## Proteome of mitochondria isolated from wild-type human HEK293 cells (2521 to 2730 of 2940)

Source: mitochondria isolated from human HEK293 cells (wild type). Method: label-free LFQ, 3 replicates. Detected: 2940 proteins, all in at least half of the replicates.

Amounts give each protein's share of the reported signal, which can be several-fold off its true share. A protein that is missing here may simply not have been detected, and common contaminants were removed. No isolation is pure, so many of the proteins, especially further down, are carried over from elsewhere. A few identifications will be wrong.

IGF1R (Insulin-like growth factor 1 receptor) [P08069]: 8.3 ppm, known location: cell membrane; ABCF2 (ATP-binding cassette sub-family F member 2) [Q9UG63]: 8.3 ppm; RFC4 (Replication factor C subunit 4) [P35249]: 8.3 ppm, known location: nucleus; WLS (Protein wntless homolog) [Q5T9L3]: 8.2 ppm, known location: Golgi and cytoplasmic vesicle membrane; SLC25A28 (Mitoferrin-2) [Q96A46]: 8.2 ppm, found in 2 of 3, known location: mitochondrion; UBTF (Nucleolar transcription factor 1) [P17480]: 8.2 ppm, known location: nucleus and nucleolus; HYDIN (Hydrocephalus-inducing protein homolog) [Q4G0P3]: 8.2 ppm, found in 2 of 3, known location: cell projection and cilium; PGM1 (Phosphoglucomutase-1) [P36871]: 8.2 ppm, known location: cytoplasm; LONP2 (Lon protease homolog 2, peroxisomal) [Q86WA8]: 8.2 ppm, known location: peroxisome; ATOX1 (Copper transport protein ATOX1) [O00244]: 8.1 ppm, found in 2 of 3; MFGE8 (Lactadherin) [Q08431]: 8.1 ppm, known location: membrane and secreted.
SLC39A10 (Zinc transporter ZIP10) [Q9ULF5]: 8.1 ppm, found in 2 of 3, known location: cell membrane and apical cell membrane; PSMD1 (26S proteasome non-ATPase regulatory subunit 1) [Q99460]: 8.1 ppm, found in 2 of 3; KIDINS220 (Kinase D-interacting substrate of 220 kDa) [Q9ULH0]: 8.1 ppm, known location: membrane and late endosome; RSPRY1 (RING finger and SPRY domain-containing protein 1) [Q96DX4]: 8.1 ppm, known location: secreted; SNTB1 (Beta-1-syntrophin) [Q13884]: 8.1 ppm, known location: cell membrane and sarcolemma; MICU3 (Calcium uptake protein 3, mitochondrial) [Q86XE3]: 8.1 ppm, known location: mitochondrion; HSPBP1 (Hsp70-binding protein 1) [Q9NZL4]: 8.1 ppm; RAD21 (Double-strand-break repair protein rad21 homolog) [O60216]: 8 ppm, known location: nucleus and chromosome; NUCKS1 (Nuclear ubiquitous casein and cyclin-dependent kinase substrate 1) [Q9H1E3]: 8 ppm, known location: nucleus and chromosome; HLCS (Biotin--protein ligase) [P50747]: 8 ppm, known location: cytoplasm and mitochondrion; AGRN (Agrin) [O00468]: 8 ppm, known location: secreted and extracellular space.
COA8 (Cytochrome c oxidase assembly factor 8) [Q96IL0]: 8 ppm, known location: mitochondrion; PKP4 (Plakophilin-4) [Q99569]: 8 ppm, known location: cell junction and desmosome; TMEM201 (Transmembrane protein 201) [Q5SNT2]: 8 ppm, known location: nucleus and cytoplasm; REPS1 (RalBP1-associated Eps domain-containing protein 1) [Q96D71]: 8 ppm, known location: membrane and clathrin-coated pit; DNAJC2 (DnaJ homolog subfamily C member 2) [Q99543]: 7.9 ppm, found in 2 of 3, known location: nucleus and cytoplasm; SNX9 (Sorting nexin-9) [Q9Y5X1]: 7.9 ppm, known location: cytoplasmic vesicle membrane and cell membrane; PRC1 (Protein regulator of cytokinesis 1) [O43663]: 7.9 ppm, known location: nucleus and cytoplasm; COPB1 (Coatomer subunit beta) [P53618]: 7.9 ppm, known location: cytoplasm and Golgi; ENDOD1 (Endonuclease domain-containing 1 protein) [O94919]: 7.9 ppm, known location: secreted; DPM3 (Dolichol-phosphate mannosyltransferase subunit 3) [Q9P2X0]: 7.9 ppm, found in 2 of 3, known location: endoplasmic reticulum; NRCAM (Neuronal cell adhesion molecule) [Q92823]: 7.9 ppm, known location: cell membrane and cell projection.
SYBU (Syntabulin) [Q9NX95]: 7.9 ppm, found in 2 of 3, known location: cytoplasm and cytoskeleton; NOP2 (28S rRNA (cytosine(4447)-C(5))-methyltransferase) [P46087]: 7.9 ppm, known location: nucleus and nucleolus; LRWD1 (Leucine-rich repeat and WD repeat-containing protein 1) [Q9UFC0]: 7.9 ppm, known location: nucleus and chromosome; SERPINB6 (Serpin B6) [P35237]: 7.8 ppm, known location: cytoplasm; MRTO4 (mRNA turnover protein 4 homolog) [Q9UKD2]: 7.8 ppm, known location: nucleus and nucleolus; SRGAP2/SRGAP2C/SRGAP2B (SLIT-ROBO Rho GTPase-activating protein 2) [O75044]: 7.8 ppm, known location: cell membrane and cell projection; SEPTIN6 (Septin-6) [Q14141]: 7.8 ppm, known location: cytoplasm and cytoskeleton; NOLC1 (Nucleolar and coiled-body phosphoprotein 1) [Q14978]: 7.7 ppm, known location: nucleus and nucleolus; DYNLL2 (Dynein light chain 2, cytoplasmic) [Q96FJ2]: 7.7 ppm, known location: cytoplasm and cytoskeleton; MGAT2 (Alpha-1,6-mannosyl-glycoprotein 2-beta-N-acetylglucosaminyltransferase) [Q10469]: 7.7 ppm, known location: Golgi; ILK (Scaffold protein ILK) [Q13418]: 7.6 ppm, known location: cell junction and focal adhesion.
LSG1 (Large subunit GTPase 1 homolog) [Q9H089]: 7.6 ppm, known location: cytoplasm and endoplasmic reticulum; CKAP2 (Cytoskeleton-associated protein 2) [Q8WWK9]: 7.6 ppm, known location: cytoplasm and cytoskeleton; DIP2B (Disco-interacting protein 2 homolog B) [Q9P265]: 7.5 ppm, known location: cell projection and dendrite; NUP160 (Nuclear pore complex protein Nup160) [Q12769]: 7.5 ppm, found in 2 of 3, known location: nucleus and nuclear pore complex; TPD52L1 (Tumor protein D53) [Q16890]: 7.5 ppm; AP3M1 (AP-3 complex subunit mu-1) [Q9Y2T2]: 7.4 ppm, known location: Golgi and cytoplasmic vesicle membrane; POU2F1 (POU domain, class 2, transcription factor 1) [P14859]: 7.4 ppm, known location: nucleus; LASP1 (LIM and SH3 domain protein 1) [Q14847]: 7.4 ppm, found in 2 of 3, known location: cytoplasm and cell cortex; CCNB1 (G2/mitotic-specific cyclin-B1) [P14635]: 7.4 ppm, known location: cytoplasm and nucleus; TTYH3 (Protein tweety homolog 3) [Q9C0H2]: 7.4 ppm, found in 2 of 3, known location: cell membrane; BYSL (Bystin) [Q13895]: 7.4 ppm, known location: cytoplasm and nucleus.
KIFBP (KIF-binding protein) [Q96EK5]: 7.4 ppm, known location: cytoplasm and cytoskeleton; RIF1 (Telomere-associated protein RIF1) [Q5UIP0]: 7.4 ppm, found in 2 of 3, known location: nucleus and chromosome; PPIL1 (Peptidyl-prolyl cis-trans isomerase-like 1) [Q9Y3C6]: 7.4 ppm, known location: nucleus; SELENOF (Selenoprotein F) [O60613]: 7.4 ppm, known location: endoplasmic reticulum; TMEM259 (Membralin) [Q4ZIN3]: 7.4 ppm, known location: endoplasmic reticulum; GLRX2 (Glutaredoxin-2, mitochondrial) [Q9NS18]: 7.3 ppm, found in 2 of 3, known location: mitochondrion and nucleus; PPFIA1 (Liprin-alpha-1) [Q13136]: 7.3 ppm, known location: cytoplasm and cell cortex; CPSF6 (Cleavage and polyadenylation specificity factor subunit 6) [Q16630]: 7.3 ppm, found in 2 of 3, known location: nucleus and nucleoplasm; IRF2BP2 (Interferon regulatory factor 2-binding protein 2) [Q7Z5L9]: 7.2 ppm, known location: cytoplasm and nucleus; CLN3 (Battenin) [Q13286]: 7.2 ppm, found in 2 of 3, known location: lysosome and late endosome; SH3GLB2 (Endophilin-B2) [Q9NR46]: 7.2 ppm, known location: cytoplasm.
MTA1 (Metastasis-associated protein MTA1) [Q13330]: 7.2 ppm, known location: nucleus and cytoplasm; ARPC4 (Actin-related protein 2/3 complex subunit 4) [P59998]: 7.2 ppm, found in 2 of 3, known location: cytoplasm and cytoskeleton; SNAPIN (SNARE-associated protein Snapin) [O95295]: 7.1 ppm, found in 2 of 3, known location: membrane and cytoplasm; CHAF1A (Chromatin assembly factor 1 subunit A) [Q13111]: 7.1 ppm, found in 2 of 3, known location: nucleus; RAP2B (Ras-related protein Rap-2b) [P61225]: 7.1 ppm, known location: recycling endosome membrane; DIS3 (Exosome complex exonuclease RRP44) [Q9Y2L1]: 7.1 ppm, known location: cytoplasm and nucleus; EFNA5 (Ephrin-A5) [P52803]: 7 ppm, known location: cell membrane and membrane; TMX4 (Thioredoxin-related transmembrane protein 4) [Q9H1E5]: 7 ppm, known location: nucleus and endoplasmic reticulum; SLC15A4 (Solute carrier family 15 member 4) [Q8N697]: 7 ppm, known location: lysosome and endosome membrane; DRG1 (Developmentally-regulated GTP-binding protein 1) [Q9Y295]: 7 ppm, known location: nucleus and cytoplasm; SLC7A2 (Cationic amino acid transporter 2) [P52569]: 7 ppm, known location: cell membrane.
SQSTM1 (Sequestosome-1) [Q13501]: 7 ppm, known location: cytoplasmic vesicle and autophagosome; CA2 (Carbonic anhydrase 2) [P00918]: 6.9 ppm, found in 2 of 3, known location: cytoplasm and cell membrane; FKBP2 (Peptidyl-prolyl cis-trans isomerase FKBP2) [P26885]: 6.9 ppm, found in 2 of 3, known location: endoplasmic reticulum; GSK3A (Glycogen synthase kinase-3 alpha) [P49840]: 6.9 ppm, found in 2 of 3; CETN3 (Centrin-3) [O15182]: 6.8 ppm, known location: cytoplasm and cytoskeleton; GABARAPL2 (Gamma-aminobutyric acid receptor-associated protein-like 2) [P60520]: 6.8 ppm, known location: cytoplasmic vesicle and autophagosome; STXBP1 (Syntaxin-binding protein 1) [P61764]: 6.8 ppm, known location: cytoplasm and cytosol; UBA2 (SUMO-activating enzyme subunit 2) [Q9UBT2]: 6.8 ppm, known location: cytoplasm and nucleus; ANK2 (Ankyrin-2) [Q01484]: 6.8 ppm, known location: cytoplasm and cytoskeleton; NAT14 (Probable N-acetyltransferase 14) [Q8WUY8]: 6.8 ppm, known location: membrane; DDX20 (Probable ATP-dependent RNA helicase DDX20) [Q9UHI6]: 6.8 ppm, known location: cytoplasm and nucleus.
RRP1B (Ribosomal RNA processing protein 1 homolog B) [Q14684]: 6.7 ppm, known location: nucleus and nucleolus; GSK3B (Glycogen synthase kinase-3 beta) [P49841]: 6.7 ppm, known location: cytoplasm and nucleus; RAB2B (Ras-related protein Rab-2B) [Q8WUD1]: 6.7 ppm, known location: cell membrane and endoplasmic reticulum; VPS33B (Vacuolar protein sorting-associated protein 33B) [Q9H267]: 6.7 ppm, known location: late endosome membrane and lysosome; USP5 (Ubiquitin carboxyl-terminal hydrolase 5) [P45974]: 6.7 ppm, known location: cytoplasm and stress granule; POMK (Protein O-mannose kinase) [Q9H5K3]: 6.7 ppm, found in 2 of 3, known location: endoplasmic reticulum; PBRM1 (Protein polybromo-1) [Q86U86]: 6.7 ppm, known location: nucleus; MMGT1 (ER membrane protein complex subunit 5) [Q8N4V1]: 6.7 ppm, known location: endoplasmic reticulum and Golgi; MAPK1 (Mitogen-activated protein kinase 1) [P28482]: 6.7 ppm, found in 2 of 3, known location: cytoplasm and cytoskeleton; LZTS2 (Leucine zipper putative tumor suppressor 2) [Q9BRK4]: 6.7 ppm, known location: cytoplasm and cytoskeleton; SRPK1 (SRSF protein kinase 1) [Q96SB4]: 6.7 ppm, found in 2 of 3, known location: cytoplasm and nucleus.
GAPVD1 (GTPase-activating protein and VPS9 domain-containing protein 1) [Q14C86]: 6.7 ppm, known location: membrane and endosome; GLE1 (mRNA export factor GLE1) [Q53GS7]: 6.7 ppm, found in 2 of 3, known location: nucleus and cytoplasm; STK26 (Serine/threonine-protein kinase 26) [Q9P289]: 6.6 ppm, found in 2 of 3, known location: cytoplasm and Golgi; YKT6 (Synaptobrevin homolog YKT6) [O15498]: 6.6 ppm, known location: cytoplasm and cytosol; IQGAP3 (Ras GTPase-activating-like protein IQGAP3) [Q86VI3]: 6.6 ppm; SF1 (Splicing factor 1) [Q15637]: 6.6 ppm, found in 2 of 3, known location: nucleus; NHLRC3 (NHL repeat-containing protein 3) [Q5JS37]: 6.6 ppm, known location: secreted; PDCD4 (Programmed cell death protein 4) [Q53EL6]: 6.5 ppm, found in 2 of 3, known location: nucleus and cytoplasm; USO1 (General vesicular transport factor p115) [O60763]: 6.5 ppm, known location: cytoplasm and cytosol; CTCF (Transcriptional repressor CTCF) [P49711]: 6.5 ppm, found in 2 of 3, known location: nucleus and nucleoplasm; GOLGA5 (Golgin subfamily A member 5) [Q8TBA6]: 6.5 ppm, known location: Golgi.
GPX8 (Probable glutathione peroxidase 8) [Q8TED1]: 6.5 ppm, known location: membrane; AIP (AH receptor-interacting protein) [O00170]: 6.5 ppm, known location: cytoplasm; GGCX (Vitamin K-dependent gamma-carboxylase) [P38435]: 6.4 ppm, found in 2 of 3, known location: endoplasmic reticulum; KIF1A (Kinesin-like protein KIF1A) [Q12756]: 6.4 ppm, known location: cytoplasm and cytoskeleton; CAB39 (Calcium-binding protein 39) [Q9Y376]: 6.4 ppm, known location: cytoplasm; PRKACA (cAMP-dependent protein kinase catalytic subunit alpha) [P17612]: 6.4 ppm, found in 2 of 3, known location: cytoplasm and cell membrane; YY1/YY2 (Transcriptional repressor protein YY1) [P25490]: 6.4 ppm, found in 2 of 3, known location: nucleus; GALC (Galactocerebrosidase) [P54803]: 6.4 ppm, known location: lysosome; MRI1 (Methylthioribose-1-phosphate isomerase) [Q9BV20]: 6.4 ppm, known location: nucleus and cytoplasm; VTA1 (Vacuolar protein sorting-associated protein VTA1 homolog) [Q9NP79]: 6.4 ppm, known location: cytoplasm and endosome membrane; MFSD8 (Major facilitator superfamily domain-containing protein 8) [Q8NHS3]: 6.4 ppm, known location: endosome membrane and lysosome.
AP3S1 (AP-3 complex subunit sigma-1) [Q92572]: 6.4 ppm, known location: Golgi and cytoplasmic vesicle membrane; HSPA14 (Heat shock 70 kDa protein 14) [Q0VDF9]: 6.4 ppm, found in 2 of 3, known location: cytoplasm and cytosol; GABPA (GA-binding protein alpha chain) [Q06546]: 6.4 ppm, found in 2 of 3, known location: nucleus; BORCS8 (BLOC-1-related complex subunit 8) [Q96FH0]: 6.4 ppm, found in 2 of 3, known location: lysosome; SH3BGRL3 (SH3 domain-binding glutamic acid-rich-like protein 3) [Q9H299]: 6.3 ppm, known location: cytoplasm and cytosol; THOP1 (Thimet oligopeptidase) [P52888]: 6.3 ppm, known location: cytoplasm; AP1G1 (AP-1 complex subunit gamma-1) [O43747]: 6.3 ppm, found in 2 of 3, known location: Golgi and cytoplasmic vesicle; MET (Hepatocyte growth factor receptor) [P08581]: 6.3 ppm, known location: membrane and secreted; VTI1B (Vesicle transport through interaction with t-SNAREs homolog 1B) [Q9UEU0]: 6.3 ppm, known location: early endosome membrane and late endosome membrane; NUDT1 (Oxidized purine nucleoside triphosphate hydrolase) [P36639]: 6.3 ppm, found in 2 of 3, known location: cytoplasm and cytosol; LIN7A (Protein lin-7 homolog A) [O14910]: 6.3 ppm, found in 2 of 3, known location: cell membrane and basolateral cell membrane.
MOXD1 (DBH-like monooxygenase protein 1) [Q6UVY6]: 6.3 ppm, known location: endoplasmic reticulum; ECE1 (Endothelin-converting enzyme 1) [P42892]: 6.3 ppm, known location: cell membrane; SRP14 (Signal recognition particle 14 kDa protein) [P37108]: 6.3 ppm, found in 2 of 3, known location: cytoplasm; C22orf39 (Synaptic plasticity regulator PANTS) [Q6P5X5]: 6.2 ppm, found in 2 of 3, known location: synapse and synaptic cleft; SH3GL1 (Endophilin-A2) [Q99961]: 6.2 ppm, found in 2 of 3, known location: cytoplasm and early endosome membrane; DMD (Dystrophin) [P11532]: 6.2 ppm, known location: cell membrane and sarcolemma; CYRIB (CYFIP-related Rac1 interactor B) [Q9NUQ9]: 6.2 ppm, known location: membrane and mitochondrion; SLC25A52/SLC25A51 (Mitochondrial nicotinamide adenine dinucleotide transporter SLC25A52) [Q3SY17]: 6.2 ppm, known location: mitochondrion; DNAJB1 (DnaJ homolog subfamily B member 1) [P25685]: 6.2 ppm, found in 2 of 3, known location: cytoplasm and nucleus; TNPO3 (Transportin-3) [Q9Y5L0]: 6.2 ppm, known location: nucleus and cytoplasm; METTL9 (Protein-L-histidine N-pros-methyltransferase) [Q9H1A3]: 6.1 ppm, known location: endoplasmic reticulum and mitochondrion.
GATAD2B (Transcriptional repressor p66-beta) [Q8WXI9]: 6.1 ppm, found in 2 of 3, known location: nucleus and chromosome; HUWE1 (E3 ubiquitin-protein ligase HUWE1) [Q7Z6Z7]: 6.1 ppm, known location: cytoplasm and nucleus; MMAA (Methylmalonic aciduria type A protein, mitochondrial) [Q8IVH4]: 6.1 ppm, known location: mitochondrion and cytoplasm; ADISSP (Adipose-secreted signaling protein) [Q9GZN8]: 6 ppm, found in 2 of 3, known location: secreted; MCL1 (Induced myeloid leukemia cell differentiation protein Mcl-1) [Q07820]: 6 ppm, found in 2 of 3, known location: membrane and cytoplasm; CUL2 (Cullin-2) [Q13617]: 6 ppm, known location: nucleus; SNRNP40 (U5 small nuclear ribonucleoprotein 40 kDa protein) [Q96DI7]: 6 ppm, found in 2 of 3, known location: nucleus; ANK3 (Ankyrin-3) [Q12955]: 6 ppm, known location: cytoplasm and cytoskeleton; DUSP3 (Dual specificity protein phosphatase 3) [P51452]: 6 ppm, known location: nucleus and cytoplasm; IMMP1L (Mitochondrial inner membrane protease subunit 1) [Q96LU5]: 6 ppm, found in 2 of 3, known location: mitochondrion; ARCN1 (Coatomer subunit delta) [P48444]: 6 ppm, known location: cytoplasm and Golgi.
RING1/RNF2 (E3 ubiquitin-protein ligase RING1) [Q06587]: 6 ppm, known location: nucleus; PGP (Glycerol-3-phosphate phosphatase) [A6NDG6]: 6 ppm; NUDCD2 (NudC domain-containing protein 2) [Q8WVJ2]: 5.9 ppm, known location: chromosome and centromere; TMEM222 (Transmembrane protein 222) [Q9H0R3]: 5.9 ppm, found in 2 of 3, known location: membrane and cell projection; BLVRA (Biliverdin reductase A) [P53004]: 5.9 ppm, found in 2 of 3, known location: cytoplasm and cytosol; GTF3C1 (General transcription factor 3C polypeptide 1) [Q12789]: 5.9 ppm, found in 2 of 3, known location: nucleus; SAE1 (SUMO-activating enzyme subunit 1) [Q9UBE0]: 5.9 ppm, found in 2 of 3, known location: nucleus; WASHC2C/WASHC2A (WASH complex subunit 2C) [Q9Y4E1]: 5.9 ppm, known location: early endosome membrane and cell membrane; ITSN1 (Intersectin-1) [Q15811]: 5.9 ppm, known location: endomembrane system and synapse; PURA (Transcriptional activator protein Pur-alpha) [Q00577]: 5.9 ppm, found in 2 of 3, known location: nucleus; WIZ (Protein Wiz) [O95785]: 5.8 ppm, found in 2 of 3, known location: nucleus.
LRRC40 (Leucine-rich repeat-containing protein 40) [Q9H9A6]: 5.8 ppm, found in 2 of 3; GTPBP4 (GTP-binding protein 4) [Q9BZE4]: 5.8 ppm, known location: nucleus and nucleolus; GNAQ (Guanine nucleotide-binding protein G(q) subunit alpha) [P50148]: 5.8 ppm, found in 2 of 3, known location: cell membrane and Golgi; CHMP5 (Charged multivesicular body protein 5) [Q9NZZ3]: 5.8 ppm, known location: cytoplasm and cytosol; IRF3 (Interferon regulatory factor 3) [Q14653]: 5.8 ppm, found in 2 of 3, known location: cytoplasm and nucleus; RBM28 (RNA-binding protein 28) [Q9NW13]: 5.8 ppm, found in 2 of 3, known location: nucleus and nucleolus; MAP2K2 (Dual specificity mitogen-activated protein kinase kinase 2) [P36507]: 5.7 ppm, known location: cytoplasm and membrane; TIPRL (TIP41-like protein) [O75663]: 5.7 ppm, known location: cytoplasm; ASH2L (Set1/Ash2 histone methyltransferase complex subunit ASH2) [Q9UBL3]: 5.7 ppm, found in 2 of 3, known location: nucleus; COL4A1/COL4A5 (Collagen alpha-1(IV) chain) [P02462]: 5.7 ppm, known location: secreted and extracellular space; PACC1 (Proton-activated chloride channel) [Q9H813]: 5.7 ppm, known location: cell membrane.
RPAP3 (RNA polymerase II-associated protein 3) [Q9H6T3]: 5.7 ppm; SMAP (Small acidic protein) [O00193]: 5.7 ppm; BCAT1 (Branched-chain-amino-acid aminotransferase, cytosolic) [P54687]: 5.7 ppm, known location: cytoplasm; NUDT21 (Cleavage and polyadenylation specificity factor subunit 5) [O43809]: 5.7 ppm, found in 2 of 3, known location: nucleus and cytoplasm; MOB4 (MOB-like protein phocein) [Q9Y3A3]: 5.6 ppm, found in 2 of 3, known location: cytoplasm and perinuclear region; ARL6 (ADP-ribosylation factor-like protein 6) [Q9H0F7]: 5.6 ppm, known location: cell projection and cilium membrane; TMEM263 (Transmembrane protein 263) [Q8WUH6]: 5.6 ppm, known location: membrane; LRFN1 (Leucine-rich repeat and fibronectin type III domain-containing protein 1) [Q9P244]: 5.6 ppm, known location: membrane and synapse; ARID1A (AT-rich interactive domain-containing protein 1A) [O14497]: 5.6 ppm, known location: nucleus; USP7 (Ubiquitin carboxyl-terminal hydrolase 7) [Q93009]: 5.6 ppm, known location: nucleus and cytoplasm; CIAO1 (Probable cytosolic iron-sulfur protein assembly protein CIAO1) [O76071]: 5.6 ppm, known location: cytoplasm.
PPID (Peptidyl-prolyl cis-trans isomerase D) [Q08752]: 5.5 ppm, found in 2 of 3, known location: cytoplasm and nucleus; RABL3 (Rab-like protein 3) [Q5HYI8]: 5.5 ppm; CTBS (Di-N-acetylchitobiase) [Q01459]: 5.5 ppm, known location: lysosome; CUL3 (Cullin-3) [Q13618]: 5.5 ppm, known location: nucleus and Golgi; COPG2 (Coatomer subunit gamma-2) [Q9UBF2]: 5.5 ppm, known location: cytoplasm and cytosol; GDE1 (Glycerophosphodiester phosphodiesterase 1) [Q9NZC3]: 5.5 ppm, found in 2 of 3, known location: cell membrane and cytoplasmic vesicle membrane; ATP2C1 (Calcium-transporting ATPase type 2C member 1) [P98194]: 5.5 ppm, known location: Golgi; PDCD10 (Programmed cell death protein 10) [Q9BUL8]: 5.5 ppm, found in 2 of 3, known location: cytoplasm and Golgi; EEF1E1 (Eukaryotic translation elongation factor 1 epsilon-1) [O43324]: 5.4 ppm, found in 2 of 3, known location: cytoplasm and cytosol; WNK1 (Serine/threonine-protein kinase WNK1) [Q9H4A3]: 5.4 ppm, known location: cytoplasm and nucleus; RFK (Riboflavin kinase) [Q969G6]: 5.4 ppm, found in 2 of 3, known location: cytoplasm.
NIBAN2 (Protein Niban 2) [Q96TA1]: 5.4 ppm, found in 2 of 3, known location: cytoplasm and cytosol; PIP4K2C (Phosphatidylinositol 5-phosphate 4-kinase type-2 gamma) [Q8TBX8]: 5.4 ppm, found in 2 of 3, known location: endoplasmic reticulum and cytoplasm; BLOC1S2 (Biogenesis of lysosome-related organelles complex 1 subunit 2) [Q6QNY1]: 5.4 ppm, found in 2 of 3, known location: cytoplasm and cytoskeleton; CARD19 (Caspase recruitment domain-containing protein 19) [Q96LW7]: 5.4 ppm, found in 2 of 3, known location: nucleus and endoplasmic reticulum; ANGEL2 (Protein angel homolog 2) [Q5VTE6]: 5.4 ppm; LSM3 (U6 snRNA-associated Sm-like protein LSm3) [P62310]: 5.3 ppm, known location: nucleus; RAVER1 (Ribonucleoprotein PTB-binding 1) [Q8IY67]: 5.3 ppm, found in 2 of 3, known location: nucleus and cytoplasm; PEX5 (Peroxisomal targeting signal 1 receptor) [P50542]: 5.3 ppm, found in 2 of 3, known location: cytoplasm and cytosol; PRKCD (Protein kinase C delta type) [Q05655]: 5.3 ppm, known location: cytoplasm and perinuclear region; PHF5A (PHD finger-like domain-containing protein 5A) [Q7RTV0]: 5.3 ppm, known location: nucleus; SLC25A14 (Brain mitochondrial carrier protein 1) [O95258]: 5.3 ppm, found in 2 of 3, known location: mitochondrion.
TFCP2/UBP1 (Alpha-globin transcription factor CP2) [Q12800]: 5.3 ppm, found in 2 of 3, known location: nucleus.